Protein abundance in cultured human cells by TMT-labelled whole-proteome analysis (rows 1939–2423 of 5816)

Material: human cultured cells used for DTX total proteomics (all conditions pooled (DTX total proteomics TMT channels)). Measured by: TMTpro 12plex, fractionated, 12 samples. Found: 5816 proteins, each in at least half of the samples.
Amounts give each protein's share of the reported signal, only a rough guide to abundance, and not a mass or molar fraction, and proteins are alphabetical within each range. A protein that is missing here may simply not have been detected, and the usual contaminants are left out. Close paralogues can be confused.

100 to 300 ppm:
gene,description
ACAA2,"3-ketoacyl-CoA thiolase, mitochondrial"
ACADSB,"Short/branched chain specific acyl-CoA dehydrogenase, mitochondrial"
ACOT1/ACOT2,Acyl-coenzyme A thioesterase 1
AGFG1,Arf-GAP domain and FG repeat-containing protein 1
ALG1,Chitobiosyldiphosphodolichol beta-mannosyltransferase
ANAPC5,Anaphase-promoting complex subunit 5
ANKRD17,Ankyrin repeat domain-containing protein 17
APOOL,MICOS complex subunit MIC27
ARFIP1,Arfaptin-1
ARHGAP17,Rho GTPase-activating protein 17
ARID2,AT-rich interactive domain-containing protein 2
ARIH1,E3 ubiquitin-protein ligase ARIH1
ARPC3,Actin-related protein 2/3 complex subunit 3
ATP13A1,Endoplasmic reticulum transmembrane helix translocase
ATP6V0D1,V-type proton ATPase subunit d 1
ATP6V1G1,V-type proton ATPase subunit G 1
ATP6V1H,V-type proton ATPase subunit H
ATRX,Transcriptional regulator ATRX
BAG3,BAG family molecular chaperone regulator 3
BAZ2A,Bromodomain adjacent to zinc finger domain protein 2A
BCKDHA,"2-oxoisovalerate dehydrogenase subunit alpha, mitochondrial"
BOLA2,BolA-like protein 2
BTAF1,TATA-binding protein-associated factor 172
BUB1,Mitotic checkpoint serine/threonine-protein kinase BUB1
BUD23,18S rRNA (guanine-N(7))-methyltransferase
CAPZA2,F-actin-capping protein subunit alpha-2
CC2D1A,Coiled-coil and C2 domain-containing protein 1A
CCDC50,Coiled-coil domain-containing protein 50
CCDC51,Mitochondrial potassium channel
CCZ1/CCZ1B,Vacuolar fusion protein CCZ1 homolog
CD9,CD9 antigen
CDC123,Translation initiation factor eIF2 assembly protein
CDC20,Cell division cycle protein 20 homolog
CDK12,Cyclin-dependent kinase 12
CDK2,Cyclin-dependent kinase 2
CDK5RAP3,CDK5 regulatory subunit-associated protein 3
CDKAL1,Threonylcarbamoyladenosine tRNA methylthiotransferase
CDKN2A,Cyclin-dependent kinase inhibitor 2A
CFAP298,Cilia- and flagella-associated protein 298
CHD1L,Chromodomain-helicase-DNA-binding protein 1-like
CHD7,Chromodomain-helicase-DNA-binding protein 7
CHID1,Chitinase domain-containing protein 1
CHP1,Calcineurin B homologous protein 1
CIAO1,Probable cytosolic iron-sulfur protein assembly protein CIAO1
CIRBP,Cold-inducible RNA-binding protein
CIT,Citron Rho-interacting kinase
CLIC4,Chloride intracellular channel protein 4
CLSPN,Claspin
CLTB,Clathrin light chain B
CMPK1,UMP-CMP kinase
CNDP2,Cytosolic non-specific dipeptidase
CNOT2,CCR4-NOT transcription complex subunit 2
COA3,"Cytochrome c oxidase assembly factor 3 homolog, mitochondrial"
COPS8,COP9 signalosome complex subunit 8
COQ8A,"Atypical kinase COQ8A, mitochondrial"
CORO7,Coronin-7
COX6B1,Cytochrome c oxidase subunit 6B1
CREB1,Cyclic AMP-responsive element-binding protein 1
CREBBP,CREB-binding protein
CRTAP,Cartilage-associated protein
CSRP2,Cysteine and glycine-rich protein 2
CTSD,Cathepsin D
CUSTOS,Protein CUSTOS
CXADR,Coxsackievirus and adenovirus receptor
CYB5B,Cytochrome b5 type B
CYC1,"Cytochrome c1, heme protein, mitochondrial"
CYCS,Cytochrome c
CYRIB,CYFIP-related Rac1 interactor B
DCUN1D5,DCN1-like protein 5
DHRS7,Dehydrogenase/reductase SDR family member 7
DHX33,ATP-dependent RNA helicase DHX33
DHX57,Putative ATP-dependent RNA helicase DHX57
DHX8,ATP-dependent RNA helicase DHX8
DIDO1,Death-inducer obliterator 1
DNAJC3,DnaJ homolog subfamily C member 3
DPH5,Diphthine methyl ester synthase
DUS3L,tRNA-dihydrouridine(47) synthase [NAD(P)(+)]-like
EED,Polycomb protein EED
EHMT1,Histone-lysine N-methyltransferase EHMT1
EIF2B2,Translation initiation factor eIF2B subunit beta
EIF4E,Eukaryotic translation initiation factor 4E
EIF6,Eukaryotic translation initiation factor 6
EMG1,Ribosomal RNA small subunit methyltransferase NEP1
EXOSC2,Exosome complex component RRP4
EXOSC3,Exosome complex component RRP40
EXOSC7,Exosome complex component RRP42
FAF1,FAS-associated factor 1
FAM3C,Protein FAM3C
FDXR,"NADPH:adrenodoxin oxidoreductase, mitochondrial"
FKBP8,Peptidyl-prolyl cis-trans isomerase FKBP8
FLOT1,Flotillin-1
FRG1,Protein FRG1
FSAF1,40S small subunit processome assembly factor 1
FXR2,RNA-binding protein FXR2
GADD45GIP1,Large ribosomal subunit protein mL64
GATB,"Glutamyl-tRNA(Gln) amidotransferase subunit B, mitochondrial"
GBA1,Lysosomal acid glucosylceramidase
GET4,Golgi to ER traffic protein 4 homolog
GGA2,ADP-ribosylation factor-binding protein GGA2
GINS4,DNA replication complex GINS protein SLD5
GLUL,Glutamine synthetase
GNL1,Guanine nucleotide-binding protein-like 1
GOLGA2,Golgin subfamily A member 2
GOPC,Golgi-associated PDZ and coiled-coil motif-containing protein
GPC4,Glypican-4
GRIPAP1,GRIP1-associated protein 1
GSK3A,Glycogen synthase kinase-3 alpha
GTPBP1,GTP-binding protein 1
GYS1,"Glycogen [starch] synthase, muscle"
HAUS6,HAUS augmin-like complex subunit 6
HEATR3,HEAT repeat-containing protein 3
HEBP1,Heme-binding protein 1
HMBS,Porphobilinogen deaminase
HMOX1,Heme oxygenase 1
HNRNPLL,Heterogeneous nuclear ribonucleoprotein L-like
IBA57,"Iron-sulfur cluster assembly factor IBA57, mitochondrial"
ILKAP,Integrin-linked kinase-associated serine/threonine phosphatase 2C
IMPDH1,Inosine-5'-monophosphate dehydrogenase 1
INF2,Inverted formin-2
IPO11,Importin-11
IRF2BP1,Interferon regulatory factor 2-binding protein 1
ITSN1,Intersectin-1
IWS1,Protein IWS1 homolog
JMJD6,Bifunctional arginine demethylase and lysyl-hydroxylase JMJD6
KAT7,Histone acetyltransferase KAT7
KDM3B,Lysine-specific demethylase 3B
KIF23,Kinesin-like protein KIF23
KIFBP,KIF-binding protein
KNTC1,Kinetochore-associated protein 1
KYAT3,Kynurenine--oxoglutarate transaminase 3
LAMB1,Laminin subunit beta-1
LAMC1,Laminin subunit gamma-1
LARP4,La-related protein 4
LARP4B,La-related protein 4B
LEMD2,LEM domain-containing protein 2
LIN28B,Protein lin-28 homolog B
LRWD1,Leucine-rich repeat and WD repeat-containing protein 1
LSM3,U6 snRNA-associated Sm-like protein LSm3
LSM6,U6 snRNA-associated Sm-like protein LSm6
LSM8,U6 snRNA-associated Sm-like protein LSm8
LTV1,Protein LTV1 homolog
LZTFL1,Leucine zipper transcription factor-like protein 1
MAD2L1,Mitotic spindle assembly checkpoint protein MAD2A
MAIP1,"m-AAA protease-interacting protein 1, mitochondrial"
MAP1S,Microtubule-associated protein 1S
MAP2K3,Dual specificity mitogen-activated protein kinase kinase 3
MAPK14,Mitogen-activated protein kinase 14
MARK3,MAP/microtubule affinity-regulating kinase 3
MED15,Mediator of RNA polymerase II transcription subunit 15
MEPCE,7SK snRNA methylphosphate capping enzyme
METTL3,N(6)-adenosine-methyltransferase catalytic subunit METTL3
MPI,Mannose-6-phosphate isomerase
MRPL2,Large ribosomal subunit protein uL2m
MRPL45,Large ribosomal subunit protein mL45
MRPL50,Large ribosomal subunit protein mL50
MRPL54,Large ribosomal subunit protein mL54
MRPS11,Small ribosomal subunit protein uS11m
MRPS18B,Small ribosomal subunit protein mS40
MRPS28,Small ribosomal subunit protein bS1m
MRPS34,Small ribosomal subunit protein mS34
MSH3,DNA mismatch repair protein Msh3
MTCH1,Mitochondrial carrier homolog 1
MTIF2,"Translation initiation factor IF-2, mitochondrial"
MTX1,Metaxin-1
MYDGF,Myeloid-derived growth factor
MYG1,MYG1 exonuclease
MYO1D,Unconventional myosin-Id
NCBP3,Nuclear cap-binding protein subunit 3
NDUFA10,"NADH dehydrogenase [ubiquinone] 1 alpha subcomplex subunit 10, mitochondrial"
NDUFB10,NADH dehydrogenase [ubiquinone] 1 beta subcomplex subunit 10
NEDD8,Ubiquitin-like protein NEDD8
NEK9,Serine/threonine-protein kinase Nek9
NFS1,Cysteine desulfurase
NHLRC2,NHL repeat-containing protein 2
NHP2,H/ACA ribonucleoprotein complex subunit 2
NIPSNAP2,Protein NipSnap homolog 2
NLN,"Neurolysin, mitochondrial"
NOP9,Nucleolar protein 9
NSA2,Ribosome biogenesis protein NSA2 homolog
NSD2,Histone-lysine N-methyltransferase NSD2
NSRP1,Nuclear speckle splicing regulatory protein 1
NUP54,Nucleoporin p54
OGFR,Opioid growth factor receptor
ORC2,Origin recognition complex subunit 2
PAWR,PRKC apoptosis WT1 regulator protein
PAXBP1,PAX3- and PAX7-binding protein 1
PBK,Lymphokine-activated killer T-cell-originated protein kinase
PC,"Pyruvate carboxylase, mitochondrial"
PDHX,"Pyruvate dehydrogenase protein X component, mitochondrial"
PDXK,Pyridoxal kinase
PEF1,Peflin
PELO,Protein pelota homolog
PEX14,Peroxisomal membrane protein PEX14
PFDN4,Prefoldin subunit 4
PGRMC2,Membrane-associated progesterone receptor component 2
PHIP,PH-interacting protein
PHPT1,14 kDa phosphohistidine phosphatase
PIH1D1,PIH1 domain-containing protein 1
PINX1,PIN2/TERF1-interacting telomerase inhibitor 1
PITPNA,Phosphatidylinositol transfer protein alpha isoform
PLOD3,Multifunctional procollagen lysine hydroxylase and glycosyltransferase LH3
POGZ,Pogo transposable element with ZNF domain
POLR1E,DNA-directed RNA polymerase I subunit RPA49
POLR2C,DNA-directed RNA polymerase II subunit RPB3
POLR2E,"DNA-directed RNA polymerases I, II, and III subunit RPABC1"
PPHLN1,Periphilin-1
PPIL2,RING-type E3 ubiquitin-protein ligase PPIL2
PPP2R1B,Serine/threonine-protein phosphatase 2A 65 kDa regulatory subunit A beta isoform
PPP3CA,Protein phosphatase 3 catalytic subunit alpha
PPP4R3A,Serine/threonine-protein phosphatase 4 regulatory subunit 3A
PPP6R3,Serine/threonine-protein phosphatase 6 regulatory subunit 3
PPT1,Palmitoyl-protein thioesterase 1
PREPL,Prolyl endopeptidase-like
PRIM2,DNA primase large subunit
PRMT3,Protein arginine N-methyltransferase 3
PSME3IP1,PSME3-interacting protein
PSMF1,Proteasome inhibitor PI31 subunit
PSMG1,Proteasome assembly chaperone 1
PTPN2,Tyrosine-protein phosphatase non-receptor type 2
PURA,Transcriptional activator protein Pur-alpha
PYM1,Partner of Y14 and mago
RAB11FIP1,Rab11 family-interacting protein 1
RAB18,Ras-related protein Rab-18
RAB21,Ras-related protein Rab-21
RAD18,E3 ubiquitin-protein ligase RAD18
RANBP3,Ran-binding protein 3
RBM42,RNA-binding protein 42
RDH13,Retinol dehydrogenase 13
REEP5,Receptor expression-enhancing protein 5
RHOT2,Mitochondrial Rho GTPase 2
RIOX2,Ribosomal oxygenase 2
RPA3,Replication protein A 14 kDa subunit
RPF1,Ribosome production factor 1
RPIA,Ribose-5-phosphate isomerase
RPL14,Large ribosomal subunit protein eL14
RPRD1A,Regulation of nuclear pre-mRNA domain-containing protein 1A
RRP15,RRP15-like protein
RSF1,Remodeling and spacing factor 1
RSRC2,Arginine/serine-rich coiled-coil protein 2
RWDD1,RWD domain-containing protein 1
SAR1A,Small COPII coat GTPase SAR1A
SARS2,"Serine--tRNA ligase, mitochondrial"
SC5D,Lathosterol oxidase
SCYL1,N-terminal kinase-like protein
SDCBP,Syntenin-1
SDE2,Splicing regulator SDE2
SDF4,45 kDa calcium-binding protein
SEC11A,Signal peptidase complex catalytic subunit SEC11A
SF3B6,Splicing factor 3B subunit 6
SFSWAP,"Splicing factor, suppressor of white-apricot homolog"
SLC12A2,Solute carrier family 12 member 2
SLC4A2,Anion exchange protein 2
SLIRP,"SRA stem-loop-interacting RNA-binding protein, mitochondrial"
SMAD5/SMAD1,Mothers against decapentaplegic homolog 5
SMARCB1,SWI/SNF-related matrix-associated actin-dependent regulator of chromatin subfamily B member 1
SNX17,Sorting nexin-17
SNX5,Sorting nexin-5
SPAG5,Sperm-associated antigen 5
SPDL1,Protein Spindly
SRP9,Signal recognition particle 9 kDa protein
SRRM1,Serine/arginine repetitive matrix protein 1
SSR1,Translocon-associated protein subunit alpha
SSU72,RNA polymerase II subunit A C-terminal domain phosphatase SSU72
STEEP1,STING ER exit protein
STRN,Striatin
SUMF2,Inactive C-alpha-formylglycine-generating enzyme 2
SYNJ2BP,Synaptojanin-2-binding protein
TBCD,Tubulin-specific chaperone D
TCEAL4,Transcription elongation factor A protein-like 4
TDRKH,Tudor and KH domain-containing protein
THYN1,Thymocyte nuclear protein 1
TIAL1,Nucleolysin TIAR
TLK2,Serine/threonine-protein kinase tousled-like 2
TM9SF2,Transmembrane 9 superfamily member 2
TM9SF3,Transmembrane 9 superfamily member 3
TMA7,Translation machinery-associated protein 7
TMED9,Transmembrane emp24 domain-containing protein 9
TMEM33,Transmembrane protein 33
TMF1,TATA element modulatory factor
TOX4,TOX high mobility group box family member 4
TRIM24,Transcription intermediary factor 1-alpha
TRIM25,E3 ubiquitin/ISG15 ligase TRIM25
TRIM26,Tripartite motif-containing protein 26
TRMT112,Multifunctional methyltransferase subunit TRM112-like protein
TRMT61A,tRNA (adenine(58)-N(1))-methyltransferase catalytic subunit TRMT61A
TSG101,Tumor susceptibility gene 101 protein
TTC1,Tetratricopeptide repeat protein 1
UBA5,Ubiquitin-like modifier-activating enzyme 5
UBE2E1,Ubiquitin-conjugating enzyme E2 E1
UBFD1,Ubiquitin domain-containing protein UBFD1
UBQLN2,Ubiquilin-2
UFL1,E3 UFM1-protein ligase 1
UGDH,UDP-glucose 6-dehydrogenase
UNG,Uracil-DNA glycosylase
UPF2,Regulator of nonsense transcripts 2
UQCRB,Cytochrome b-c1 complex subunit 7
UROD,Uroporphyrinogen decarboxylase
USP1,Ubiquitin carboxyl-terminal hydrolase 1
UTRN,Utrophin
VAMP3,Vesicle-associated membrane protein 3
VAT1,Synaptic vesicle membrane protein VAT-1 homolog
VBP1,Prefoldin subunit 3
VIRMA,Protein virilizer homolog
VPS25,Vacuolar protein-sorting-associated protein 25
VPS33A,Vacuolar protein sorting-associated protein 33A
VPS45,Vacuolar protein sorting-associated protein 45
VPS4B,Vacuolar protein sorting-associated protein 4B
VTA1,Vacuolar protein sorting-associated protein VTA1 homolog
WASHC2A/WASHC2C,WASH complex subunit 2A
WASHC5,WASH complex subunit 5
WDR48,WD repeat-containing protein 48
WDR70,WD repeat-containing protein 70
XRN1,5'-3' exoribonuclease 1
YARS2,"Tyrosine--tRNA ligase, mitochondrial"
ZNF24,Zinc finger protein 24
ZNF330,Zinc finger protein 330
ZNF629,Zinc finger protein 629
ZNF703,Zinc finger protein 703

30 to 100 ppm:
gene,protein
ABCB7,"Iron-sulfur clusters transporter ABCB7, mitochondrial"
ABRAXAS2,BRISC complex subunit Abraxas 2
ACSL1,Long-chain-fatty-acid--CoA ligase 1
ANKLE2,Ankyrin repeat and LEM domain-containing protein 2
AP3M1,AP-3 complex subunit mu-1
APPL1,DCC-interacting protein 13-alpha
ARFGAP1,ADP-ribosylation factor GTPase-activating protein 1
ARHGAP1,Rho GTPase-activating protein 1
ARID4B,AT-rich interactive domain-containing protein 4B
ATG3,Ubiquitin-like-conjugating enzyme ATG3
ATL2,Atlastin-2
ATP5F1D,"ATP synthase F(1) complex subunit delta, mitochondrial"
ATP6V1D,V-type proton ATPase subunit D
BAIAP2L1,BAR/IMD domain-containing adapter protein 2-like 1
BCAT2,"Branched-chain-amino-acid aminotransferase, mitochondrial"
C11orf98,Uncharacterized protein C11orf98
CCDC137,Coiled-coil domain-containing protein 137
CDC23,Cell division cycle protein 23 homolog
CDC6,Cell division control protein 6 homolog
CEP131,Centrosomal protein of 131 kDa
CEP55,Centrosomal protein of 55 kDa
CFAP20,Cilia- and flagella-associated protein 20
CHCHD6,MICOS complex subunit MIC25
CNPY2,Protein canopy homolog 2
COG5,Conserved oligomeric Golgi complex subunit 5
COPS5,COP9 signalosome complex subunit 5
CORO1B,Coronin-1B
COX6C,Cytochrome c oxidase subunit 6C
CRKL,Crk-like protein
CSNK1A1,Casein kinase I isoform alpha
CUL2,Cullin-2
CUTA,Protein CutA
CUX1,Homeobox protein cut-like 1
CYB5A,Cytochrome b5
DAG1,Dystroglycan 1
DAXX,Death domain-associated protein 6
DCAF7,DDB1- and CUL4-associated factor 7
DCTN4,Dynactin subunit 4
DDA1,DET1- and DDB1-associated protein 1
DDX28,Probable ATP-dependent RNA helicase DDX28
DIMT1,Dimethyladenosine transferase
DNAJB12,DnaJ homolog subfamily B member 12
DNAJC10,DnaJ homolog subfamily C member 10
DVL2,Segment polarity protein dishevelled homolog DVL-2
ECD,Protein ecdysoneless homolog
EIF2B5,Translation initiation factor eIF2B subunit epsilon
EIF4A2,Eukaryotic initiation factor 4A-II
ELOC,Elongin-C
EXOC1,Exocyst complex component 1
EXOC4,Exocyst complex component 4
EXOSC4,Exosome complex component RRP41
FNDC3A,Fibronectin type-III domain-containing protein 3A
GCLM,Glutamate--cysteine ligase regulatory subunit
GEMIN6,Gem-associated protein 6
GHITM,Growth hormone-inducible transmembrane protein
GINS3,DNA replication complex GINS protein PSF3
GNA13,Guanine nucleotide-binding protein subunit alpha-13
GOLM1,Golgi membrane protein 1
H2AZ2/H2AZ1,Histone H2A.V
HGH1,Protein HGH1 homolog
HMMR,Hyaluronan mediated motility receptor
IDI1,Isopentenyl-diphosphate Delta-isomerase 1
ISG20L2,Interferon-stimulated 20 kDa exonuclease-like 2
IST1,IST1 homolog
KDM2A,Lysine-specific demethylase 2A
KIAA1143,Uncharacterized protein KIAA1143
L2HGDH,"L-2-hydroxyglutarate dehydrogenase, mitochondrial"
LAMTOR1,Ragulator complex protein LAMTOR1
LSM4,U6 snRNA-associated Sm-like protein LSm4
LUZP1,Leucine zipper protein 1
MAP2K1,Dual specificity mitogen-activated protein kinase kinase 1
MAPK3,Mitogen-activated protein kinase 3
MAPKAPK2,MAP kinase-activated protein kinase 2
MAT2B,Methionine adenosyltransferase 2 subunit beta
MED17,Mediator of RNA polymerase II transcription subunit 17
MEN1,Menin
MIX23,Protein MIX23
MKRN2,E3 ubiquitin-protein ligase makorin-2
MLF2,Myeloid leukemia factor 2
MMAB,Corrinoid adenosyltransferase MMAB
MORC2,ATPase MORC2
MRPL15,Large ribosomal subunit protein uL15m
MRPL22,Large ribosomal subunit protein uL22m
MRPL28,Large ribosomal subunit protein bL28m
MRPL4,Large ribosomal subunit protein uL4m
MRPL48,Large ribosomal subunit protein mL48
MRPS23,Small ribosomal subunit protein mS23
MRRF,"Ribosome-recycling factor, mitochondrial"
MSI1,RNA-binding protein Musashi homolog 1
NADK2,"NAD kinase 2, mitochondrial"
NAXE,NAD(P)H-hydrate epimerase
NCSTN,Nicastrin
NDC80,Kinetochore protein NDC80 homolog
NDUFA8,NADH dehydrogenase [ubiquinone] 1 alpha subcomplex subunit 8
NDUFB9,NADH dehydrogenase [ubiquinone] 1 beta subcomplex subunit 9
NELFA,Negative elongation factor A
NGDN,Neuroguidin
NIT2,Omega-amidase NIT2
NTMT1,N-terminal Xaa-Pro-Lys N-methyltransferase 1
NUCB2,Nucleobindin-2
NUF2,Kinetochore protein Nuf2
OSBPL11,Oxysterol-binding protein-related protein 11
PDXP,Chronophin
PEX19,Peroxisomal biogenesis factor 19
PHF8,Histone lysine demethylase PHF8
PPM1F,Protein phosphatase 1F
PRPSAP1,Phosphoribosyl pyrophosphate synthase-associated protein 1
PSME2,Proteasome activator complex subunit 2
PSPH,Phosphoserine phosphatase
PTK7,Inactive tyrosine-protein kinase 7
PTPA,Serine/threonine-protein phosphatase 2A activator
RAB3GAP1,Rab3 GTPase-activating protein catalytic subunit
RADX,RPA-related protein RADX
RAI14,Ankycorbin
RAP1GDS1,Rap1 GTPase-GDP dissociation stimulator 1
RCOR1,REST corepressor 1
REPS1,RalBP1-associated Eps domain-containing protein 1
RNF114,E3 ubiquitin-protein ligase RNF114
RNF220,E3 ubiquitin-protein ligase RNF220
RNMT,mRNA cap guanine-N(7) methyltransferase
RPUSD4,"Pseudouridylate synthase RPUSD4, mitochondrial"
RRAS2,Ras-related protein R-Ras2
SCML2,Sex comb on midleg-like protein 2
SCYL2,SCY1-like protein 2
SEC24C,Protein transport protein Sec24C
SFXN4,Sideroflexin-4
SH3BGRL,Adapter SH3BGRL
SHMT1,"Serine hydroxymethyltransferase, cytosolic"
SLC25A17,Peroxisomal membrane protein PMP34
SLC38A2,Sodium-coupled neutral amino acid symporter 2
SLC7A5,Large neutral amino acids transporter small subunit 1
SLX9,Ribosome biogenesis protein SLX9 homolog
SMAP,Small acidic protein
SMS,Spermine synthase
SNRPD1,Small nuclear ribonucleoprotein Sm D1
SNRPG/SNRPGP15,Small nuclear ribonucleoprotein G
SPAST,Spastin
SPOUT1,28S rRNA (uridine-N(3))-methyltransferase
SQLE,Squalene monooxygenase
SREK1,Splicing regulatory glutamine/lysine-rich protein 1
SRFBP1,Serum response factor-binding protein 1
STK4,Serine/threonine-protein kinase 4
STOM,Stomatin
STX12,Syntaxin-12
STXBP3,Syntaxin-binding protein 3
SUN1,SUN domain-containing protein 1
TAMM41,"Phosphatidate cytidylyltransferase, mitochondrial"
TBL1XR1,F-box-like/WD repeat-containing protein TBL1XR1
TECR,Very-long-chain enoyl-CoA reductase
TELO2,Telomere length regulation protein TEL2 homolog
TFB1M,"Dimethyladenosine transferase 1, mitochondrial"
TFCP2,Alpha-globin transcription factor CP2
TIMM23/TIMM23B,Mitochondrial import inner membrane translocase subunit Tim23
TMEM209,Transmembrane protein 209
TMTC3,Protein O-mannosyl-transferase TMTC3
TOE1,Target of EGR1 protein 1
TOMM5,Mitochondrial import receptor subunit TOM5 homolog
TPD52,Tumor protein D52
TSC2,Tuberin
UBE2I,SUMO-conjugating enzyme UBC9
USP13,Ubiquitin carboxyl-terminal hydrolase 13
VASP,Vasodilator-stimulated phosphoprotein
WAPL,Wings apart-like protein homolog
XPNPEP3,Xaa-Pro aminopeptidase 3
ZBTB33,Transcriptional regulator Kaiso
ZNF622,Cytoplasmic 60S subunit biogenesis factor ZNF622
ZNF787,Zinc finger protein 787